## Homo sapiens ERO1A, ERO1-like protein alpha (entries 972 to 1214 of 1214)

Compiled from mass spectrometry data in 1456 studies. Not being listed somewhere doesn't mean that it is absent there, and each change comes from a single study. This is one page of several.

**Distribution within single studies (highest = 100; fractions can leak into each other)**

U2OS cells 100, HCT116 cells 59, RPE1 cells 53, HEK293T cells 41
PLC/PRF/5 cells 100, Hep3B cells 53, SNU-387 cells 46, HuH-1 cells 46, down to PH5CH hepatocytes 12
NCI-H2030 cells 100, NCI-H1975 cells 69, SK-MEL-147 cells 55, MCF7 cells 54, down to K562 cells 30
Panc 10.05 cells 100, AsPC-1 cells 89, HPAC cells 87, SW1990 cells 81, down to MIA PaCa-2 cells 34
PLC/PRF/5 cells 100, Hep3B cells 53, SNU-387 cells 46, HuH-1 cells 46, down to PH5CH cells 12
astrocytes 100, GIN8 cells 96, GIN31 cells 94, GIN28 cells 48
A2780 cells 100, JHOC-5 cells 88, IGROV1 cells 59, CaOV3 cells 55, down to KURAMOCHI cells 27
fractions of neural stem cells: cytosol 100, whole 92, nucleus 31
MCF-12F cells mitochondria 100, MDA-MB-231 cells mitochondria 3
NOMO-1 cells 100, MOLM-16 cells 71, K562 cells 46
MCF10A cells 100, MDA-MB-231 cells 60, BT-549 cells 44
fractions of HEK293T cells: REEP5-positive ER membrane vesicles 100, microsomes 17, whole 8
fractions of HEK293T cells: SEC61b-positive ER membrane vesicles 100, microsomes 27, whole 10
fractions of MDA-MB-231 cells: motile vesicles 100, large extracellular vesicles 54, blebbisomes 39, small extracellular vesicles 4

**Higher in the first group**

human 1BR3-hTERT immortalized fibroblasts; 6 Gy irradiation (48 h) vs untreated, in PBRM1 knockout cells: 1.4x (n=2)
human 22Rv1 prostate cancer cells; PeS-9 (4 µM, 48 h) vs DMSO vehicle: 2.3x (n=3)
adrenal gland tissue from children; adrenocortical tumour vs normal adrenal tissue: 2.1x (n=32)
albumin-depleted amniotic fluid from pregnant women; about 26 weeks vs about 20 weeks of gestation: 1.5x (n=7)
albumin-depleted amniotic fluid from pregnant women; about 31-33 weeks vs about 20 weeks of gestation: 2.8x (n=7)
albumin-depleted amniotic fluid from pregnant women; about 31-33 weeks vs about 26 weeks of gestation: 1.9x (n=7)
extracellular vesicles isolated from human amniotic fluid; term vs second trimester gestation: 2.7x (n=6)
ascending colon biopsies from pediatric patients; Crohn's disease affected area vs control: 3.4x (n=32)
ascending colon biopsies from pediatric patients; ulcerative colitis affected area vs control: 2.7x (n=30)
ascending colon biopsies from pediatric patients; Crohn's disease affected area vs non-affected area: 2x (n=32)
primary human brain astrocytes cultured from healthy cortical tissue; HIV-1 and SARS-CoV-2 co-infection vs mock: 1.5x (n=3)
primary B cells isolated from human peripheral blood and cultured; EBV infection (14 days) vs uninfected: 2x (n=3)
primary B cells isolated from human peripheral blood and cultured; EBV infection (28 days) vs uninfected: 2x (n=3)
chromatin fraction of human BLaER1 cells; 24 h after induction vs uninduced, both DMSO vehicle: 1.8x (n=3)
sorted CD14++CD16- classical blood monocytes of adults; ARDS vs healthy control: 2.6x (n=4)
cultured human bone marrow mesenchymal stem cells; ischemia vs 20% oxygen: 4x (n=3)
surgically resected breast tissue from patients with triple-negative breast cancer; triple-negative breast tumor vs matched adjacent non-tumor tissue: 2.6x (n=9)
human C3A hepatocellular carcinoma cells; 3D culture vs 2D culture: 2x (n=3)
formalin-fixed paraffin-embedded tissue from colorectal cancer patients; primary colorectal cancer tumour vs normal colon tissue: 2.8x (n=16)
colon tissue from colorectal cancer patients; colorectal cancer tumor vs adjacent normal tissue: 1.7x (n=45)
differentiated epithelial cells of human colon organoids grown in vitro vs stem cells of human colon organoids grown in vitro; differentiated cells vs stem cells: 3.7x (n=3)
goblet cells of human colon organoids grown in vitro vs stem cells of human colon organoids grown in vitro; goblet cells vs stem cells: 1.8x (n=3)
colorectal adenocarcinoma tissue of colorectal cancer patients vs colonic mucosa of colorectal cancer patients; colorectal adenocarcinoma vs matched benign colonic mucosa: 2.5x (n=15)
primary human coronary artery endothelial cells cultured for 7 days; 1% O2 vs 20% O2 for 7 days: 1.6x (n=5)
10-week cortical organoids differentiated from human induced pluripotent stem cells vs human induced pluripotent stem cells (UCLiOO017-A-1 line); cortical organoids (IDMA medium) vs undifferentiated iPSCs: 2.8x (n=3)
10-week cortical organoids differentiated from human induced pluripotent stem cells vs human induced pluripotent stem cells (UCLiOO017-A-1 line); cortical organoids (BrainPhys medium) vs undifferentiated iPSCs: 4x (n=3)
cultured human cancer cells carrying mutant p53 R273H; p62 knockdown vs control shRNA: 1.6x (n=2)
cultured human cancer cells carrying mutant p53 R273H; p53 and p62 double knockdown vs control shRNA: 1.6x (n=2)
cultured human cells (FamC set); Torin plus ATR inhibitor vs Torin alone: 1.3x (n=4)
cultured human cells (FamB set); Torin plus ATR inhibitor vs Torin alone: 1.4x (n=4)
cultured human cells; STM METTL3 inhibitor vs DMSO: 1.7x (n=4)
conditioned medium of human DiFi colorectal cancer cells; 3D bioreactor vs 2D plate culture, exomeres: 3.7x (n=3)
conditioned medium of human DiFi colorectal cancer cells; 3D bioreactor vs 2D plate culture, supermeres: 2.5x (n=3)
embryoid bodies differentiated from human H9 embryonic stem cells vs human H9 embryonic stem cells; embryoid body differentiation vs undifferentiated stem cells: 1.4x (n=3)
microdissected parenchymal regions of pancreas from pancreatic ductal adenocarcinoma patients; neoplastic parenchyma vs histologically healthy acinar parenchyma: 2x (n=9)
human Flp-In T-REx HEK293 cells inducibly expressing V5-FLAG-tagged GCase or empty vector; E326K GCase overexpression vs empty vector: 1.4x (n=2)
CD34-positive hematopoietic stem cells from mobilized peripheral blood of healthy donors, expanded in vitro; 14 days on 2D polystyrene vs day 0: 2.2x (n=4)
CD34-positive hematopoietic stem cells from mobilized peripheral blood of healthy donors, expanded in vitro; 14 days on 3D PDMS scaffolds vs day 0: 2.4x (n=4)
human induced pluripotent stem cells undergoing hepatogenic differentiation; day 12 of hepatogenic differentiation vs day 0 undifferentiated: 2.1x (n=4)
human induced pluripotent stem cells undergoing hepatogenic differentiation; day 12 of HC3X differentiation vs day 0 undifferentiated: 2x (n=4)
human induced pluripotent stem cells undergoing hepatogenic differentiation; day 20 of HC3X differentiation vs day 0 undifferentiated: 2.7x (n=4)
human HepG2 cells; DFX (iron chelator) treatment vs untreated: 1.5x (n=3)
human HFF-1 foreskin fibroblasts; HCMV infection (72 h) vs mock, in wild-type cells: 1.5x (n=4)
human HFFF-TERT fibroblasts, cell-surface glycoprotein enrichment; vaccinia virus infection (18 h) vs mock: 2.6x (n=2)
human HMC3 microglial cells; Torin2 (24 h) vs DMSO: 1.6x (n=3)
human HT-1080 fibrosarcoma cells; RSL3 vs vehicle (DMSO): 1.4x (n=3)
human HT29 colorectal cancer cells; PHD2 and GSTP1 double knockout vs control: 1.7x (n=3)
human IMR-32 neuroblastoma cells stably transduced with shRNA lentivirus; PHLDA1 silencing vs control shRNA: 1.9x (n=5)
NP-40-insoluble fraction of human IMR90 lung fibroblasts; replicative senescent vs proliferative: 2.5x (n=4)
NP-40-insoluble fraction of human IMR90 lung fibroblasts; replicative senescent vs proliferative, both ATP-supplemented: 2.1x (n=4)
human hiPSC-derived Ngn2-induced neurons vs human hiPSCs; Ngn2-induced neurons (18 days) vs hiPSCs: 1.7x (n=2)
human iPSC-derived NGN2-induced glial-free excitatory neurons (igNeurons) differentiated from iPSCs; 9 days of differentiation vs undifferentiated iPSCs: 2x (n=3)
human iPSC-derived NGN2-induced glial-free excitatory neurons (igNeurons) differentiated from iPSCs; day 40 neurons vs undifferentiated iPSCs: 4.2x (n=3)
human H9 embryonic stem cell-derived induced neurons at day 20 of differentiation; ATG12 knockout vs wild type: 1.5x (n=4)
human iPSC-derived cells carrying doxycycline-inducible NGN2, cultured feeder-free; day 7 of neuronal induction vs undifferentiated iPSCs: 1.9x (n=3)
human iPSC-derived cells carrying doxycycline-inducible NGN2, cultured feeder-free; day 14 of neuronal induction vs undifferentiated iPSCs: 2.2x (n=3)
laser-microdissected inner epidermis (excluding stratum corneum) of human skin biopsies; lesional psoriasis skin vs healthy control skin: 1.6x (n=8)
small extracellular vesicles from the supernatant of human iPSC-derived astrocytes; JC polyomavirus infection (day 14) vs mock infection: 1.8x (n=4)
small extracellular vesicles from the supernatant of human iPSC-derived astrocytes; JC polyomavirus infection (day 28) vs mock infection: 2.1x (n=4)
human iPSC-derived endothelial cells vs human induced pluripotent stem cells; iPSC-derived endothelial cells (day 21) vs undifferentiated iPSCs: 2.4x (n=3)
human induced pluripotent stem cells differentiated into keratinocytes in culture; day 17 of differentiation vs day 0: 2.9x (n=5)
human KOLF2.1J iPSCs differentiated into neurons in culture; day 10 of neuronal differentiation vs undifferentiated iPSCs: 2.1x (n=5)
human KOLF2.1J iPSCs differentiated into neurons in culture; day 14 of neuronal differentiation vs undifferentiated iPSCs: 2.6x (n=5)
human KOLF2.1J iPSCs differentiated into neurons in culture; day 21 of neuronal differentiation vs undifferentiated iPSCs: 2.7x (n=5)
human KOLF2.1J iPSCs differentiated into neurons in culture; day 28 of neuronal differentiation vs undifferentiated iPSCs: 2.7x (n=5)
human Ff-I01 iPSCs differentiated into hepatocyte-like cells in 2D culture; day 4 of differentiation vs day 0 iPSCs: 2.3x (n=2)
human Ff-I01 iPSCs differentiated into hepatocyte-like cells in 2D culture; day 7 of differentiation vs day 0 iPSCs: 3.1x (n=3)
human Ff-I01 iPSCs differentiated into hepatocyte-like cells in 2D culture; day 9 of differentiation vs day 0 iPSCs: 1.8x (n=3)
human Ff-I01 iPSCs differentiated into hepatocyte-like cells in 2D culture; day 11 of differentiation vs day 0 iPSCs: 1.5x (n=3); this study has 3 more such comparisons
human jejunal enteroids derived from adult stem cells; basal-out suspension culture vs Matrigel culture, both in differentiation medium for 6 days: 1.5x (n=4)
iPSC-derived kidney organoids at day 20 of differentiation; hypoxia (1% O2, 48 h) vs normoxia at day 20: 1.5x (n=4)
human LNCaP cells grown in charcoal-stripped serum medium; 10 nM R1881 vs ethanol vehicle: 3.7x (n=3)
human LNCaP cells; compound T (48 h) vs DMSO: 1.7x (n=3)
surgically resected lung tissue from lung adenocarcinoma patients; lung adenocarcinoma vs matched adjacent normal lung: 2.7x (n=22)
lung tissue of non-small cell lung cancer patients; lung tumor vs normal tumor-adjacent tissue: 2x (n=25)
monocyte-derived myeloid cells from healthy human blood donors vs monocytes from healthy human blood donors; M1 macrophages vs monocytes: 1.9x (n=3)
cytosolic fraction of human MB135 myoblasts with inducible PABPN1 Ala16; doxycycline-induced expanded PABPN1 (Ala16) vs vehicle: 1.8x (n=3)
human MCF-7 breast cancer cells FACS-sorted from 3D spheroids; co-culture with neural progenitor cells vs spheroids alone: 1.3x (n=4)
human MDA-MB-231 breast cancer cells; palbociclib (7 days) vs DMSO, in serum-containing medium: 1.8x (n=2)
human MDA-MB-231 breast cancer cells; palbociclib (7 days) vs DMSO, serum-free medium for the last 24 h: 1.6x (n=3)
human MDA-MB-231 breast cancer cells; Melbourne Medium vs conventional DMEM, both in 2D culture: 1.5x (n=4)
human MM.1S multiple myeloma cells; E14 (1 µM, 18 h) vs DMSO: 1.8x (n=4)
surface proteins of human monocyte-derived macrophages differentiated in culture from CD14+ blood monocytes; interleukin-4 (M2a polarisation) vs M-CSF-only control: 1.7x (n=2)
human monocyte-derived macrophages; metformin vs no metformin, both with IFN-gamma: 1.6x (n=8)
formalin-fixed paraffin-embedded pancreas tissue from people; pancreatic ductal adenocarcinoma vs normal: 2.7x (n=9)
human PaTu-8902 pancreatic cancer cells; 500 nM brequinar (7 days) vs DMSO: 1.3x (n=3)
human PaTu-8902 pancreatic cancer cells; 5 uM brequinar (7 days) vs DMSO: 2.3x (n=3)
human PC-3 prostate cancer cells; long-term zinc treatment vs untreated: 3x (n=3)
human PC3 prostate cancer cells vs human RWPE-1 benign prostate epithelial cells; PC3 prostate cancer cells vs benign RWPE-1 cells, both in MEM: 2.3x (n=3)
orthotopic tumours from human LNCaP prostate cancer cells grown in the prostate of male nude mice; castration-resistant LNCaP-AI vs hormone-naive LNCaP tumours: 2.9x (n=3)
primary proximal tubular epithelial cells cultured from human kidney; hypoxia (1% O2, 24 h) vs normoxia (20% O2, 24 h): 1.3x (n=3)
human RPE1 cells arrested in G1 with palbociclib; palbociclib 6 days vs 2 days: 1.5x (n=3)
human RPE1 cells arrested in G1 with palbociclib; palbociclib alone (enlarged) vs palbociclib plus Torin1 for 6 days: 1.4x (n=3)
human SH-SY5Y neuroblastoma cells; retinoic acid in 10% FBS for 6 days vs undifferentiated: 1.8x (n=3)
human SH-SY5Y neuroblastoma cells; retinoic acid then retinoic acid plus TPA in 10% FBS for 6 days vs undifferentiated: 2.1x (n=3)
human SH-SY5Y neuroblastoma cells; retinoic acid then retinoic acid plus TPA in 3% FBS for 6 days vs undifferentiated: 1.7x (n=3)
human SK-HEP-1 hepatocellular carcinoma cells; 3D culture vs 2D culture: 2.3x (n=4)
full-thickness skin biopsies from leg wounds of healthy older adults; 2 days after wounding vs 1 day after wounding: 1.6x (n=14)
full-thickness skin biopsies from leg wounds of healthy older adults; 7 days after wounding vs 1 day after wounding: 2x (n=14)
patient-derived SU-DIPGXIII diffuse midline glioma cells; FB23-2 (8 µM, 24 h) vs DMSO: 12x (n=3)
human SW1222 colorectal cancer cells; hypoxia vs normoxia, both at pH 7.4: 1.8x (n=3)
human SW1222 colorectal cancer cells; hypoxia vs normoxia, both at pH 6.4: 3.5x (n=3)
human SW1222 colorectal cancer cells; acidic pH 6.4 vs pH 7.4, both in hypoxia: 2.1x (n=3)
human SW620 colorectal cancer cells; oxaliplatin vs untreated, both with scramble siRNA: 2.6x (n=3)
human SW620 colorectal cancer cells; oxaliplatin vs untreated, both with OGT knockdown: 2.5x (n=3)
post-mortem middle temporal lobe grey matter from human donors; early-onset Alzheimer's disease vs age-matched cognitively unimpaired younger controls: 1.6x (n=11)
undifferentiated human THP-1 monocytic cells; 20 nm ammonium gold nanoparticles (15 µg/mL, 24 h) vs untreated: 1.5x (n=3)
PMA-differentiated human THP-1 macrophages; MVA infection (12 h) vs mock-infected (12 h): 1.6x (n=2)
PMA-differentiated human THP-1 macrophages; MVA infection with cytosine arabinoside (12 h) vs mock-infected (12 h): 1.6x (n=2)
PMA-differentiated human THP-1 macrophages vs human THP-1 cells; PMA-differentiated M0 macrophages vs undifferentiated THP-1 monocytes: 1.9x (n=3)
human naive pluripotent stem cells differentiated in 2D culture toward trophectoderm; 2% DMSO vs N2B27 medium without DMSO: 1.6x
human U-2 OS osteosarcoma cells; CPSF6 knockdown vs non-silencing control, both at 37 °C: 1.9x (n=4)
human U-2 OS osteosarcoma cells; CPSF6 knockdown vs non-silencing control, both at 32 °C: 1.5x (n=4)
human U-2 OS osteosarcoma cells; CPSF6 knockdown vs non-silencing control, both at 39 °C: 2x (n=4)

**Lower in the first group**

human 22Rv1 prostate cancer cells vs human RWPE-1 benign prostate epithelial cells; 22Rv1 prostate cancer cells vs benign RWPE-1 cells, both in MEM: 3.9x (n=3)
human A375 melanoma cells; riboflavin-deficient vs 1 µM riboflavin medium, 96 h: 1.7x (n=5)
human A375 melanoma cells; riboflavin-deficient vs 1 µM riboflavin medium, 144 h: 2.3x (n=5)
human ASC/TERT1 adipose-derived mesenchymal stem cells carrying an empty vector; osteogenic induction for 14 days vs growth medium (day 0), mock control cells: 1.7x (n=3)
human ASC/TERT1 adipose-derived mesenchymal stem cells carrying a control shRNA vector; osteogenic induction for 14 days vs growth medium (day 0), control shRNA cells: 3.5x (n=3)
human bone marrow mesenchymal stem cells (hBMSCs) cultured on porous Ti-6Al-4V scaffolds for 24 h; TNT10 nanotube surface vs untreated titanium scaffold: 2.7x (n=3)
human BT-549 breast cancer cells vs human MCF-10A breast epithelial cells; BT-549 triple-negative breast cancer cells vs non-tumorigenic MCF-10A cells: 2.2x (n=9)
cultured human cancer cells; IMT1 (96 h) vs untreated: 1.6x (n=5)
human neocortex-derived neuroepithelial stem cell cultures; 30 days of differentiation vs undifferentiated stem cells: 1.8x (n=3)
human neocortex-derived neuroepithelial stem cell cultures; 60 days of differentiation vs undifferentiated stem cells: 1.6x (n=3)
human neocortex-derived neuroepithelial stem cell cultures; 90 days of differentiation vs undifferentiated stem cells: 1.5x (n=3)
human neocortex-derived neuroepithelial stem cell cultures; 120 days of differentiation vs undifferentiated stem cells: 1.9x (n=2)
esophageal biopsies from people; active eosinophilic esophagitis vs controls without active disease: 3.9x (n=15)
esophageal epithelial biopsies from adults; eosinophilic esophagitis vs healthy control: 2.7x (n=10)
culture medium of human HaCaT keratinocytes; V8 protease (24 h) vs vehicle control: 2.2x (n=5)
immature hepatocytes (day 16 of differentiation) derived from human embryonic stem cells; HNF4A DNA-binding domain deletion vs wild type, at day 16: 1.5x (n=4)
human HFE145 gastric epithelial cells; IQGAP1 knockout vs parental: 3.1x (n=4)
human induced pluripotent stem cells 201B7 vs human dermal fibroblasts HDF1388 in culture; iPSC 201B7 vs parental dermal fibroblasts: 2.8x (n=3)
human K562 leukemia cells; CDS2 knockout vs control sgRNA: 1.7x (n=4)
human K562 chronic myeloid leukemia cells and their imatinib-resistant derivative ImR; imatinib-resistant ImR vs parental K562, both drug-free: 1.5x (n=4)
human LNCaP prostate cancer cells grown as 3D organoids in matrix; apalutamide-resistant vs parental: 1.8x (n=4)
human LNCaP prostate cancer cells vs human RWPE-1 benign prostate epithelial cells; LNCaP prostate cancer cells vs benign RWPE-1 cells, both in MEM: 1.9x (n=3)
membrane proteins from human lung adenocarcinoma cell lines; CL1-5 cell line vs CL1-0 cell line: 1.9x (n=3)
early-stage non-small cell lung cancer tumours; large cell neuroendocrine carcinoma vs adenocarcinoma: 1.4x (n=10)
single human MDA cells; fixed for 24 h (1) vs fresh: 1.8x (n=19)
human MDA-MB-231 breast cancer cells vs human MCF-10A breast epithelial cells; MDA-MB-231 triple-negative breast cancer cells vs non-tumorigenic MCF-10A cells: 1.6x (n=9)
human MDA-MB-435 cells; CPYPP (10 µM, 24 h) vs untreated: 1.8x (n=2)
human MRC-5 lung fibroblast cells; baicalein vs control, both stimulated with TGF-β1: 3.2x (n=3)
primary human myotubes differentiated in culture from skeletal muscle myoblasts in serum-free medium; IGF1 supplementation vs none, day 5 of differentiation: 1.5x (n=4)
primary human myotubes differentiated in culture from skeletal muscle myoblasts in serum-free medium; day 10 vs day 1 of differentiation, without IGF1: 1.9x (n=4)
primary human myotubes differentiated in culture from skeletal muscle myoblasts in serum-free medium; day 10 vs day 1 of differentiation, with IGF1: 2.2x (n=4)
hSYN1::dTomato-positive cells FACS-sorted from telencephalic organoids grown from human H9 dual reporter stem cells; day 120 vs day 40 in hSYN1::dTomato+ neurons: 1.5x (n=3)
human ReNcell neural stem cells differentiated into neurons; day 8 vs day 0 of neuronal induction, 2D culture: 1.4x (n=2)
human ReNcell neural stem cells differentiated into neurons; day 18 vs day 0 of neuronal induction, 2D culture: 1.5x (n=2)
stimulated whole saliva pooled from healthy adult volunteers; 0.22 um filtration vs non-processed: 3.8x (n=3)
stimulated whole saliva pooled from healthy adult volunteers; 0.45 um filtration vs non-processed: 3.4x (n=3)
stimulated whole saliva pooled from healthy adult volunteers; pasteurization (65 C, 30 min) vs non-processed: 4x (n=3)
human SH-SY5Y neuroblastoma cells; differentiated vs undifferentiated, wild type: 1.9x (n=3)
formalin-fixed paraffin-embedded soft tissue sarcoma tumours from patients; synovial sarcoma vs undifferentiated pleomorphic sarcoma: 1.7x (n=8)
human WaGa Merkel cell carcinoma cells; TA shRNA knockdown vs wild type (10 days): 1.5x (n=3)

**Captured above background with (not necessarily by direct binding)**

anti-HA pull-downs from human A549 cells constitutively expressing HA-tagged proteins; HA-calnexin pull-down vs HA tag alone, mock-infected: 14x (n=4)
anti-HA Lyso-IP from human ARPE19 cells; TMEM192-HA Lyso-IP of wild type cells vs cells without HA tag: 2.1x (n=4)
anti-FLAG pull-downs from human cells expressing FLAG-tagged constructs; RP11-433J24.5 microprotein pull-down vs FLAG control: quantified only in RP11-433J24.5 bait (n=3)
neutravidin pull-downs of clicked probe-labeled proteins from human epithelial cancer cells; x-alk-IAA probe with UV vs DMSO vehicle: 3.2x (n=4)
streptavidin pull-downs of biotinylated proteins from human HEK293T cells transiently expressing APEX2 fusion proteins; GPER1-APEX2 proximity labelling vs APEX2-NES control: 54x (n=3)
streptavidin pull-downs of biotinylated proteins from human HEK293T cells transiently expressing APEX2 fusion proteins; GPER1-APEX2 with estradiol vs APEX2-NES control: 57x (n=3)
human HEK293T cells expressing EMC3-mScarlet epitope-tag constructs; ER-tag anti-HA IP vs control-tag IP: 100x (n=3)
affinity purifications from immortalized normal human astrocytes; CCDC88A-ALK pull-down vs empty vector pull-down: 2.2x (n=3)
streptavidin bead pull-downs from lysate of human INA-6 myeloma cells; probe BG135 pull-down vs control beads: quantified only in probe BG135 (n=3)
human L3.6pl pancreatic cancer cells; 3D spheroids (tumor-initiating cell enriched) vs 2D culture: 2x (n=2)
human L3.6sl pancreatic cancer cells; 3D spheroids (tumor-initiating cell enriched) vs 2D culture: 1.3x (n=2)
anti-FLAG pull-downs from human MDA-MB-231 cells; Flag-UBL3 pull-down vs Flag empty vector: 8.6x (n=3)
anti-FLAG pull-downs from human MDA-MB-231 cells; Flag-UBL3 pull-down vs Flag-UBL3 C113/114A mutant pull-down: 7.4x (n=3)
streptavidin pull-downs of biotinylated proteins from human MRC-5/hTERT lung fibroblasts expressing TurboID fusions; IFNAR1-TurboID vs Lyn11-GFP-TurboID, no IFN-α2: quantified only in IFNAR1 0 min (n=2)
streptavidin pull-downs of biotinylated proteins from human MRC-5/hTERT lung fibroblasts expressing TurboID fusions; IFNAR1-TurboID vs Lyn11-GFP-TurboID, both with IFN-α2 for 20 min: quantified only in IFNAR1 20 min (n=3)
streptavidin pull-downs of biotinylated proteins from human MRC-5/hTERT lung fibroblasts expressing TurboID fusions; IFNAR1-TurboID vs Lyn11-GFP-TurboID, both with IFN-α2 for 60 min: quantified only in IFNAR1 60 min (n=3)
streptavidin pull-downs from human cells with doxycycline-induced NRAS Q61R expression after 14 days of senescence induction; 673A-MA probe pull-down vs DMSO no-probe control: 5.9x (n=4)
KMT2A-rearranged B-cell precursor acute lymphoblastic leukemia patient-derived xenograft cells isolated from spleens of NSG mice; surface biotinylation pull-down vs non-biotinylated control: quantified only in Biotinylated (n=11)
anti-FLAG pull-downs from human RCC4 cells; Flag-VHL pull-down vs control pull-down: quantified only in Flag-VHL (n=3)
anti-ITM2B immunoprecipitates from post-mortem human retina; mouse anti-ITM2B pull-down vs mouse IgG control: 11x (n=3, technical repeats)
biotin-azide Neutravidin pull-downs of photo-crosslinked probe-labelled proteins from human SJSA-1 cells; OP-1 probe (10 µM) vs null probe (20 µM): quantified only in OP-1 probe (n=4)

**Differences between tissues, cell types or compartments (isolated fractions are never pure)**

Homo sapiens; embryonal carcinoma cells vs foreskin fibroblasts: 3.3x lower (n=3)
Homo sapiens; primary adipocytes vs stromal vascular fraction: 1.5x lower (n=7)
extracellular vesicles isolated by density gradient from postmortem brain tissue of individuals with Alzheimer's disease; density fraction 7 (mitochondria-enriched EVs) vs fraction 4 (endo-lysosomal-enriched EVs): 2x higher (n=8)
archival FFPE triple-negative breast cancer tissue, laser-microdissected cellular neighborhoods; immune-enriched vs tumor-enriched cellular neighborhood: 3.6x higher (n=4)
Homo sapiens CD4+ T cells; membrane/organelle fraction vs cytosol, resting cells: 2.4x higher (n=3)
Homo sapiens; CD8+ T cells vs B cells: 1.9x higher (n=4)
conditioned medium of human DiFi colorectal cancer cells; exomeres vs extracellular vesicle pellet, 2D culture: 10x higher (n=3)
conditioned medium of human DiFi colorectal cancer cells; supermeres vs extracellular vesicle pellet, 2D culture: 20x higher (n=3)
conditioned medium of human DiFi colorectal cancer cells; exomeres vs extracellular vesicle pellet, 3D culture: 2.3x higher (n=3)
conditioned medium of human DiFi colorectal cancer cells; supermeres vs extracellular vesicle pellet, 3D culture: 2.3x higher (n=3)
Homo sapiens; embryonic stem cells vs foreskin fibroblasts: 3.1x lower (n=3)
Homo sapiens; fibroblasts vs embryonic stem cells: 4x higher (n=3)
laser-capture microdissected formalin-fixed lung tissue from humans; fibroblastic foci vs IPF alveoli: 1.5x lower (n=12)
Homo sapiens; fibroblasts vs iPSCs: 3.9x higher (n=3)
Homo sapiens; foreskin fibroblasts vs H9 embryonic stem cells: 2.6x higher (n=3)
Homo sapiens; foreskin fibroblasts vs HS980 embryonic stem cells: 2.8x higher (n=3)
Homo sapiens foreskin fibroblasts; nuclear vs cytoplasmic fraction, mock-infected: 4.9x lower (n=3)
FFPE IDH-wild-type glioblastoma tissue sections; red HAVOC partition vs bulk section: 2.6x lower (n=3)
Homo sapiens hCMEC/D3 cells; plasma membrane vs crude membrane in hCMEC/D3 cells: 1.7x lower (n=3)
Homo sapiens; HCT116 vs HCT15 cells, both with BSA vehicle: 1.5x lower (n=6)
Homo sapiens HEK293F cells; nuclear fraction vs cytoplasmic fraction: 13x lower (n=4)
human HEK293T cells expressing cleavable epitope-tagged REEP5; microsomes vs cell lysate: 2x higher (n=3)
human HEK293T cells expressing cleavable epitope-tagged SEC61b; microsomes vs cell lysate: 2.3x higher (n=3)
Homo sapiens; hepatic stellate cells vs hepatocytes: 2.1x lower (n=3)
Homo sapiens; HepG2 cells vs PH5CH hepatocytes: 3x higher (n=3)
Homo sapiens; HLE cells vs PH5CH hepatocytes: 1.9x higher (n=3)
Homo sapiens; Huh-7 Lunet hepatoma cells vs HEK293 cells: 1.5x higher (n=4)
Homo sapiens; HUVECs vs iPSCs: 1.8x higher (n=3)
Homo sapiens; hiPS cells vs HEK293 cells, both carrying inducible KRAB-dCas9: 3.1x lower (n=3)
extracellular vesicles from conditioned medium of human Jurkat cells; 100,000 g pellet vs 10,000 g pellet: 2.3x lower (n=3)
Homo sapiens; KURAMOCHI vs NIHOVCAR3 cells: 1.8x lower (n=6)
Homo sapiens; KURAMOCHI vs CAOV3 cells: 1.9x lower (n=6)
Homo sapiens; liver sinusoidal endothelial cells vs hepatocytes: 3.5x lower (n=3)
Homo sapiens; low-density vs normal-density neutrophils, both after surgery: 1.8x lower (n=4)
Homo sapiens; MCF-7 vs HEK293 cells: 1.6x higher (n=3)
extracellular vesicles from human MDA-MB-231 breast cancer cells; MoVes vs small EVs: 26x higher (n=3)
Homo sapiens; monocytes vs CD8+ T cells: 1.9x higher (n=4)
human neural stem cells; nucleus vs whole cell input: 2.8x lower (n=4)
human neural stem cells; nucleus vs cytosol: 3.1x lower (n=4)
Homo sapiens; ductal organoids vs exocrine tissue: 4.3x higher (n=2)
Homo sapiens; stroma vs tumor epithelium: 5.1x lower (n=15)
Homo sapiens; PC3 vs 22RV1 cells, both vehicle controls in full medium: 2.5x higher (n=2)
Homo sapiens; regulatory T cells vs conventional CD4+ T cells: 1.7x higher (n=3)
Homo sapiens; RKO cells vs iPSCs: 3x higher (n=3)
Homo sapiens cell surface; RS4;11 B-ALL cells vs EBV B lymphoblastoid cells: 2.9x lower (n=3)
Homo sapiens; SCC-25 cells vs HSC-6 cells: 5.4x higher (n=3)
Homo sapiens; skull vs pelvis: 1.5x lower (n=15)
human SW480 colorectal cancer cells; small extracellular vesicles vs cell lysate: quantified only in SW480 lysate (n=3)
human SW480 colorectal cancer cells; large extracellular vesicles vs cell lysate: 1.6x lower (n=3)
human SW620 colorectal cancer cells; large extracellular vesicles vs cell lysate: 3.1x lower (n=3)
Homo sapiens; whole adipose tissue vs stromal vascular fraction: 1.7x lower (n=7)

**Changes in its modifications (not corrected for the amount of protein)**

S106 phosphorylation (Q96HE7): human cardiac myocytes (HCM) in culture; 10% serum (10 min) vs untreated: 7x lower (n=4)
S106 phosphorylation (Q96HE7): primary human monocyte-derived macrophages differentiated in vitro from blood CD14+ monocytes; M2a (M-CSF, then IL-4 and IL-13) vs M1 (GM-CSF, then LPS and IFN-γ): 6.3x lower (n=4)
S143 phosphorylation (Q96HE7): human retinal pigment epithelial cells; okadaic acid vs untreated: 1.3x higher (n=3)